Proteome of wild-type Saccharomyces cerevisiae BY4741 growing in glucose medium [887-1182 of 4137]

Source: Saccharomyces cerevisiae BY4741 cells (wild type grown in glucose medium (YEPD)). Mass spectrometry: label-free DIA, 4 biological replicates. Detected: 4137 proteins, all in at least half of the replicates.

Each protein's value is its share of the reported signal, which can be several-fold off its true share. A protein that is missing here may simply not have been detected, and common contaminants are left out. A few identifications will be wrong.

Rank	Symbol	Protein id	Protein	Share (ppm)
887	YNL108C	P53929	Uncharacterized protein YNL108C	77
888	UTP4	Q06679	U3 small nucleolar RNA-associated protein 4	77
889	SCJ1	P25303	DnaJ-related protein SCJ1	77
890	NAB3	P38996	Nuclear polyadenylated RNA-binding protein 3	77
891	FOL2	P51601	GTP cyclohydrolase 1	77
892	GCD1	P09032	Translation initiation factor eIF2B subunit gamma	76
893	UTR2	P32623	Congo red hypersensitive protein 2	76
894	RPO41	P13433	DNA-directed RNA polymerase, mitochondrial	76
895	RPB10	P22139	DNA-directed RNA polymerases I, II, and III subunit RPABC5	76
896	RPC37	P36121	DNA-directed RNA polymerase III subunit RPC5	76
897	PRE1	P22141	Proteasome subunit beta type-4	75
898	ABP140	Q08641	tRNA(Thr) (cytosine(32)-N(3))-methyltransferase	75
899	ERG11	P10614	Lanosterol 14-alpha demethylase CYP51	75
900	PIN3	Q06449	[PSI+] inducibility protein 3	75
901	LAP3	Q01532	Cysteine proteinase 1, mitochondrial	75
902	MCR1	P36060	NADH-cytochrome b5 reductase 2	75
903	MYO5	Q04439	Myosin-5	75
904	RPN3	P40016	26S proteasome regulatory subunit RPN3	75
905	CDC14	Q00684	Tyrosine-protein phosphatase CDC14	75
906	CPR7	P47103	Peptidyl-prolyl cis-trans isomerase CYP7	75
907	PFD1	P46988	Prefoldin subunit 1	74
908	REH1	Q06709	Cytoplasmic 60S subunit biogenesis factor REH1	74
909	PEP4	P07267	Saccharopepsin	74
910	COX5A	P00424	Cytochrome c oxidase subunit 5A, mitochondrial	74
911	SMI1	P32566	Cell wall assembly regulator SMI1	74
912	SEG1	Q04279	Eisosome protein SEG1	74
913	TPA1	P40032	Prolyl 3,4-dihydroxylase TPA1	74
914	ESS1	P22696	Peptidyl-prolyl cis-trans isomerase ESS1	74
915	YPT7	P32939	Ypt/Rab-type GTPase YPT7	74
916	YOR283W	Q12040	Broad-specificity phosphatase YOR283W	74
917	EMP70	P32802	Transmembrane 9 superfamily member 1	74
918	YCR051W	P25631	Ankyrin repeat-containing protein YCR051W	73
919	RRP43	P25359	Exosome complex component RRP43	73
920	MIA40	P36046	Mitochondrial intermembrane space import and assembly protein 40	73
921	YTM1	Q12024	Ribosome biogenesis protein YTM1	73
922	TAF14	P35189	Transcription initiation factor TFIID subunit 14	73
923	BZZ1	P38822	Protein BZZ1	73
924	FKS1/GSC2	P38631	1,3-beta-glucan synthase component FKS1	73
925	TOM40	P23644	Mitochondrial import receptor subunit TOM40	73
926	ARC19	P33204	Actin-related protein 2/3 complex subunit 4	73
927	RPB2	P08518	DNA-directed RNA polymerase II subunit RPB2	73
928	MAK21	Q12176	Ribosome biogenesis protein MAK21	73
929	NPL6	P32832	Chromatin structure-remodeling complex subunit RSC7	73
930	PAN1	P32521	Actin cytoskeleton-regulatory complex protein PAN1	73
931	ASF1	P32447	Histone chaperone ASF1	72
932	ETR1	P38071	Enoyl-[acyl-carrier-protein] reductase, mitochondrial	72
933	RRP3	P38712	ATP-dependent rRNA helicase RRP3	72
934	EAP1	P36041	Protein EAP1	72
935	RPL15B	P54780	Large ribosomal subunit protein eL15B	72
936	MLP1	Q02455	Protein MLP1	72
937	PMR1	P13586	Calcium-transporting ATPase 1	72
938	RSA3	Q05942	Ribosome assembly protein 3	71
939	NFU1	P32860	NifU-like protein, mitochondrial	71
940	ARI1	P53111	NADPH-dependent aldehyde reductase ARI1	71
941	DIM1	P41819	Dimethyladenosine transferase	71
942	YMR027W	Q04371	Damage-control phosphatase YMR027W	71
943	CBF1	P17106	Centromere-binding protein 1	71
944	RBG2	P53295	Ribosome-interacting GTPase 2	70
945	MAD1	P40957	Spindle assembly checkpoint component MAD1	70
946	SEC18	P18759	Vesicular-fusion protein SEC18	70
947	SER33	P40510	D-3-phosphoglycerate dehydrogenase 2	70
948	YLR363W-A	Q3E747	Uncharacterized protein YLR363W-A	70
949	SEC24	P40482	Protein transport protein SEC24	70
950	RPN1	P38764	26S proteasome regulatory subunit RPN1	69
951	GCD2	P12754	Translation initiation factor eIF2B subunit delta	69
952	QRI1	P43123	UDP-N-acetylglucosamine pyrophosphorylase	69
953	NET1	P47035	Nucleolar protein NET1	69
954	VTS1	Q08831	RNA-binding protein VTS1	69
955	CDC36	P06100	General negative regulator of transcription subunit 2	69
956	YLR413W	Q06689	Cell membrane protein YLR413W	68
957	ATP19	P81451	ATP synthase subunit K, mitochondrial	68
958	SLX9	P53251	Ribosome biogenesis protein SLX9	68
959	ALG9	P53868	Alpha-1,2-mannosyltransferase ALG9	68
960	PDC5	P16467	Pyruvate decarboxylase isozyme 2	68
961	MDM38	Q08179	Mitochondrial distribution and morphology protein 38	68
962	SNF4	P12904	5'-AMP-activated protein kinase subunit gamma	68
963	OAC1	P32332	Mitochondrial oxaloacetate transport protein	68
964	LIP1	Q03579	Ceramide synthase subunit LIP1	68
965	LCP5	P40079	U3 small nucleolar ribonucleoprotein protein LCP5	68
966	NIT3	P49954	Omega-amidase NIT3	68
967	TIF4632	P39936	Eukaryotic initiation factor 4F subunit p130	68
968	ATG9	Q12142	Autophagy-related protein 9	68
969	YOL057W	Q08225	Probable dipeptidyl peptidase 3	68
970	LSM3	P57743	LSM complex subunit LSM3	67
971	YRO2/MRH1	P38079	Protein YRO2	67
972	RNQ1	P25367	[PIN+] prion protein RNQ1	67
973	GCV1	P48015	Aminomethyltransferase, mitochondrial	67
974	SEC63	P14906	Protein translocation protein SEC63	67
975	NUP1	P20676	Nucleoporin NUP1	67
976	CIS3	P47001	Cell wall mannoprotein CIS3	67
977	PTC2	P39966	Protein phosphatase 2C homolog 2	67
978	RHO3	Q00245	GTP-binding protein RHO3	67
979	POB3	Q04636	FACT complex subunit POB3	67
980	APE2	P32454	Aminopeptidase 2, mitochondrial	67
981	LHS1	P36016	Heat shock protein 70 homolog LHS1	66
982	RPA14	P50106	DNA-directed RNA polymerase I subunit RPA14	66
983	MPP10	P47083	U3 small nucleolar RNA-associated protein MPP10	66
984	HEM2	P05373	Delta-aminolevulinic acid dehydratase	66
985	LSC2	P53312	Succinate--CoA ligase [ADP-forming] subunit beta, mitochondrial	66
986	POP2	P39008	Poly(A) ribonuclease POP2	65
987	YPR148C	Q06523	Uncharacterized protein YPR148C	65
988	TAF12	Q03761	SAGA complex/transcription factor TFIID complex subunit TAF12	65
989	NCB2	Q92317	Negative cofactor 2 complex subunit beta	65
990	YET3	Q07451	Endoplasmic reticulum transmembrane protein 3	65
991	CDC34	P14682	Ubiquitin-conjugating enzyme E2-34 kDa	65
992	DID4	P36108	DOA4-independent degradation protein 4	65
993	YLR361C-A	Q3E795	Uncharacterized protein YLR361C-A	65
994	ELF1	P36053	Transcription elongation factor 1	65
995	BDH1	P39714	(R,R)-butanediol dehydrogenase	65
996	UFD1	P53044	Ubiquitin fusion degradation protein 1	65
997	TIM50	Q02776	Mitochondrial import inner membrane translocase subunit TIM50	64
998	GRE3	P38715	NADPH-dependent aldose reductase GRE3	64
999	NIF3	P53081	NGG1-interacting factor 3	64
1000	MPD2	Q99316	Protein disulfide isomerase MPD2	64
1001	ENP2	P48234	Ribosome biogenesis protein ENP2	64
1002	FAA1	P30624	Long-chain-fatty-acid--CoA ligase 1	63
1003	PLP2	Q12017	Phosducin-like protein 2	63
1004	PHO84	P25297	Inorganic phosphate transporter PHO84	63
1005	RGI1	P40043	Respiratory growth induced protein 1	63
1006	HSP78	P33416	Heat shock protein 78, mitochondrial	63
1007	RPN6	Q12377	26S proteasome regulatory subunit RPN6	63
1008	UBX4	P54730	UBX domain-containing protein 4	63
1009	SNF7	P39929	Vacuolar-sorting protein SNF7	63
1010	PAM16	P42949	Mitochondrial import inner membrane translocase subunit TIM16	63
1011	MET22	P32179	3'(2'),5'-bisphosphate nucleotidase	63
1012	STE2	D6VTK4	Pheromone alpha factor receptor	63
1013	VPS4	P52917	Vacuolar protein sorting-associated protein 4	63
1014	CRM1	P30822	Exportin-1	63
1015	YOR131C	Q12486	Uncharacterized hydrolase YOR131C	62
1016	CKS1	P20486	Cyclin-dependent kinases regulatory subunit	62
1017	RRP45	Q05636	Exosome complex component RRP45	62
1018	ERG27	Q12452	3-keto-steroid reductase ERG27	62
1019	GET4	Q12125	Golgi to ER traffic protein 4	62
1020	RFC3	P38629	Replication factor C subunit 3	62
1021	SVF1	Q05515	Ceramide-binding protein SVF1	62
1022	RAP1	P11938	DNA-binding protein RAP1	62
1023	LTV1	P34078	Protein LTV1	62
1024	EXG1	P23776	Glucan 1,3-beta-glucosidase I/II	62
1025	YCR087C-A	P37263	UPF0743 protein YCR087C-A	61
1026	MRD1	Q06106	Multiple RNA-binding domain-containing protein 1	61
1027	PMU1	P36069	Probable phosphoglycerate mutase PMU1	61
1028	MGM101	P32787	Mitochondrial genome maintenance protein MGM101	61
1029	AYR1	P40471	NADPH-dependent 1-acyldihydroxyacetone phosphate reductase	61
1030	HEM1	P09950	5-aminolevulinate synthase, mitochondrial	61
1031	CYC1	P00044	Cytochrome c isoform 1	61
1032	RUB1	Q03919	NEDD8-like protein RUB1	61
1033	YGR130C	P53278	Uncharacterized protein YGR130C	61
1034	HEM12	P32347	Uroporphyrinogen decarboxylase	60
1035	ARA1	P38115	D-arabinose dehydrogenase [NAD(P)+] heavy chain	60
1036	BRE5	P53741	UBP3-associated protein BRE5	60
1037	VAC8	P39968	Vacuolar protein 8	60
1038	SMD2	Q06217	Small nuclear ribonucleoprotein Sm D2	59
1039	DLD2	P46681	D-2-hydroxyglutarate--pyruvate transhydrogenase DLD2	59
1040	RRS1	Q08746	Regulator of ribosome biosynthesis	59
1041	PAF1	P38351	RNA polymerase II-associated protein 1	59
1042	BFR2	Q06631	Protein BFR2	59
1043	DDP1	Q99321	Diphosphoinositol polyphosphate phosphohydrolase DDP1	59
1044	RPF1	P38805	Ribosome production factor 1	59
1045	PRS5	Q12265	Ribose-phosphate pyrophosphokinase 5	59
1046	NBA1	Q08229	Protein NBA1	59
1047	COX6	P00427	Cytochrome c oxidase subunit 6, mitochondrial	59
1048	EMP47	P43555	Protein EMP47	59
1049	VTC1	P40046	Vacuolar transporter chaperone complex subunit 1	59
1050	DOT5	P40553	Peroxiredoxin DOT5	58
1051	ADE8	P04161	Phosphoribosylglycinamide formyltransferase	58
1052	KGD1	P20967	2-oxoglutarate dehydrogenase, mitochondrial	58
1053	QCR6	P00127	Cytochrome b-c1 complex subunit 6, mitochondrial	58
1054	BUD2	P33314	Inhibitory regulator protein BUD2/CLA2	58
1055	PDX1	P16451	Pyruvate dehydrogenase complex protein X component, mitochondrial	58
1056	PUS7	Q08647	Multisubstrate pseudouridine synthase 7	57
1057	CUE1	P38428	Coupling of ubiquitin conjugation to ER degradation protein 1	57
1058	ARG7	Q04728	Arginine biosynthesis bifunctional protein ArgJ, mitochondrial	57
1059	GGA2	P38817	ADP-ribosylation factor-binding protein GGA2	57
1060	COX14	P39103	Cytochrome c oxidase assembly protein COX14	57
1061	GTT1	P40582	Glutathione S-transferase 1	57
1062	RPA135	P22138	DNA-directed RNA polymerase I subunit RPA135	57
1063	NUP60	P39705	Nucleoporin NUP60	57
1064	DBP8	P38719	ATP-dependent RNA helicase DBP8	57
1065	PAR32	Q12515	Protein PAR32	57
1066	GIR2	Q03768	Protein GIR2	57
1067	VTI1	Q04338	t-SNARE VTI1	57
1068	RIO2	P40160	Serine/threonine-protein kinase RIO2	56
1069	IXR1	P33417	Intrastrand cross-link recognition protein	56
1070	ENT1	Q12518	Epsin-1	56
1071	UBP3	Q01477	Ubiquitin carboxyl-terminal hydrolase 3	56
1072	SKI6	P46948	Exosome complex component SKI6	56
1073	XPT1	P47165	Xanthine phosphoribosyltransferase 1	56
1074	NMA1	Q06178	Nicotinamide/nicotinic acid mononucleotide adenylyltransferase 1	56
1075	GDA1	P32621	Guanosine-diphosphatase	56
1076	PTI1	P39927	Protein PTI1	56
1077	CDC10	P25342	Cell division control protein 10	56
1078	YKL069W	P36088	Free methionine-R-sulfoxide reductase	56
1079	MTD1	Q02046	Methylenetetrahydrofolate dehydrogenase [NAD(+)]	55
1080	ACH1	P32316	Acetyl-CoA hydrolase	55
1081	FHL1	P39521	Pre-rRNA-processing protein FHL1	55
1082	TOS1	P38288	Probable circularly permuted 1,3-beta-glucanase TOS1	55
1083	NUM1	Q00402	Nuclear migration protein NUM1	55
1084	GCD7	P32502	Translation initiation factor eIF2B subunit beta	55
1085	PRE4	P30657	Proteasome subunit beta type-7	55
1086	UTP23	Q12339	rRNA-processing protein UTP23	55
1087	AIM21	P40563	Altered inheritance of mitochondria protein 21	55
1088	HIS5	P07172	Histidinol-phosphate aminotransferase	55
1089	CKB2	P38930	Casein kinase II subunit beta'	55
1090	RRP42	Q12277	Exosome complex component RRP42	55
1091	ERO1	Q03103	Endoplasmic oxidoreductin-1	55
1092	YMR31	P19955	Alpha-ketoglutarate dehydrogenase subunit 4, mitochondrial	54
1093	BNA3	P47039	Probable kynurenine--oxoglutarate transaminase BNA3	54
1094	IGO2	Q9P305	mRNA stability protein IGO2	54
1095	AIM41	Q12032	Altered inheritance of mitochondria protein 41, mitochondrial	54
1096	SLF1	Q12034	Protein SLF1	54
1097	MOT2	P34909	General negative regulator of transcription subunit 4	54
1098	GFA1	P14742	Glutamine--fructose-6-phosphate aminotransferase [isomerizing]	54
1099	KEL3	Q08979	Kelch repeat-containing protein 3	54
1100	TY1A-DR3	Q12441	Transposon Ty1-DR3 Gag polyprotein	54
1101	BUD20	Q08004	Bud site selection protein 20	54
1102	NOC3	Q07896	Nucleolar complex-associated protein 3	54
1103	GCD6	P32501	Translation initiation factor eIF2B subunit epsilon	54
1104	LAG1	P38703	Ceramide synthase LAG1	54
1105	MCK1	P21965	Protein kinase MCK1	54
1106	OM14	P38325	Mitochondrial outer membrane protein OM14	54
1107	POM152	P39685	Nucleoporin POM152	54
1108	RRP17	Q04031	Ribosomal RNA-processing protein 17	54
1109	SYP1	P25623	Suppressor of yeast profilin deletion	54
1110	SRP40	P32583	Suppressor protein SRP40	54
1111	YKR070W	P36151	Mitochondrial hydrolase YKR070W	53
1112	IFA38	P38286	Very-long-chain 3-oxoacyl-CoA reductase	53
1113	CNS1	P33313	Hsp70/Hsp90 co-chaperone CNS1	53
1114	YML108W	Q03759	Uncharacterized protein YML108W	53
1115	SMX2	P40204	Small nuclear ribonucleoprotein G	53
1116	YCK1	P23291	Casein kinase I homolog 1	53
1117	HEM13	P11353	Oxygen-dependent coproporphyrinogen-III oxidase	53
1118	GRX3	Q03835	Monothiol glutaredoxin-3	53
1119	VMA6	P32366	V-type proton ATPase subunit d	53
1120	BMS1	Q08965	Ribosome biogenesis protein BMS1	53
1121	SIS2	P36024	Phosphopantothenoylcysteine decarboxylase subunit SIS2	53
1122	GIS2	P53849	Zinc finger protein GIS2	53
1123	BNA6	P43619	Nicotinate-nucleotide pyrophosphorylase [carboxylating]	53
1124	PCC1	Q3E833	EKC/KEOPS complex subunit PCC1	52
1125	SIT4	P20604	Serine/threonine-protein phosphatase PP1-1	52
1126	EGO2	Q3E830	Protein EGO2	52
1127	EMC10	Q12025	Endoplasmic reticulum membrane protein complex subunit 10	52
1128	END3	P39013	Actin cytoskeleton-regulatory complex protein END3	52
1129	HFA1/ACC1	P32874	Acetyl-CoA carboxylase, mitochondrial	52
1130	APD1	P38281	Actin patches distal protein 1	52
1131	DRE2	P36152	Fe-S cluster assembly protein DRE2	52
1132	CSR1	Q06705	Phosphatidylinositol transfer protein CSR1	52
1133	CDC21	P06785	Thymidylate synthase	52
1134	NAB6	Q03735	RNA-binding protein NAB6	52
1135	NAT1	P12945	N-terminal acetyltransferase A complex subunit NAT1	52
1136	PEX19	Q07418	Peroxisomal membrane protein import receptor PEX19	52
1137	ATP16	Q12165	ATP synthase subunit delta, mitochondrial	52
1138	FAP7	Q12055	Adenylate kinase isoenzyme 6 homolog FAP7	52
1139	CDC73	Q06697	Cell division control protein 73	52
1140	TIM10	P87108	Mitochondrial import inner membrane translocase subunit TIM10	52
1141	PGM2	P37012	Phosphoglucomutase 2	52
1142	PRS4	P38063	Ribose-phosphate pyrophosphokinase 4	51
1143	PGM1	P33401	Phosphoglucomutase 1	51
1144	NAB2	P32505	Nuclear polyadenylated RNA-binding protein NAB2	51
1145	APN1	P22936	Apurinic-apyrimidinic endonuclease 1	51
1146	ISW2	Q08773	ISWI chromatin-remodeling complex ATPase ISW2	51
1147	YBR126W-A	Q8TGU7	Uncharacterized protein YBR126W-A	51
1148	TMA108	P40462	Protein TMA108	51
1149	MDG1	P53885	Signal transduction protein MDG1	51
1150	PAI3	P01094	Protease A inhibitor 3	51
1151	GAL7	P08431	Galactose-1-phosphate uridylyltransferase	51
1152	FET3	P38993	Iron transport multicopper oxidase FET3	51
1153	BLM10	P43583	Proteasome activator BLM10	50
1154	ATP11	P32453	Protein ATP11, mitochondrial	50
1155	PRP43	P53131	Pre-mRNA-splicing factor ATP-dependent RNA helicase PRP43	50
1156	PSE1	P32337	Importin subunit beta-3	50
1157	SGN1	P40561	RNA-binding protein SGN1	50
1158	RFC2	P40348	Replication factor C subunit 2	50
1159	TMA64	Q04600	Translation machinery-associated protein 64	50
1160	SDS23	P53172	Protein SDS23	50
1161	SNL1	P40548	HSP70 co-chaperone SNL1	50
1162	YPD1	Q07688	Phosphorelay intermediate protein YPD1	50
1163	ABF1	P14164	ARS-binding factor 1	50
1164	PBP4	Q07362	Protein PBP4	50
1165	BOS1	P25385	Protein transport protein BOS1	50
1166	RPB7	P34087	DNA-directed RNA polymerase II subunit RPB7	50
1167	SSA4	P22202	Heat shock protein SSA4	49
1168	ARO1	P08566	Pentafunctional AROM polypeptide	49
1169	MAS1	P10507	Mitochondrial-processing peptidase subunit beta	49
1170	TCB1	Q12466	Tricalbin-1	49
1171	TFA2	P36145	Transcription initiation factor IIE subunit beta	49
1172	DDI1	P40087	DNA damage-inducible protein 1	49
1173	YPR127W	Q06494	Putative pyridoxal reductase	49
1174	SAS10	Q12136	Something about silencing protein 10	49
1175	SBH1	P52870	Protein transport protein SBH1	49
1176	YME1	P32795	Mitochondrial inner membrane i-AAA protease supercomplex subunit YME1	49
1177	ZTA1	P38230	Probable quinone oxidoreductase	49
1178	GPH1	P06738	Glycogen phosphorylase	49
1179	LYS4	P49367	Homoaconitase, mitochondrial	49
1180	NUP49	Q02199	Nucleoporin NUP49/NSP49	49
1181	YBR053C	P38235	Uncharacterized protein YBR053C	49
1182	PXR1	P53335	Protein PXR1	49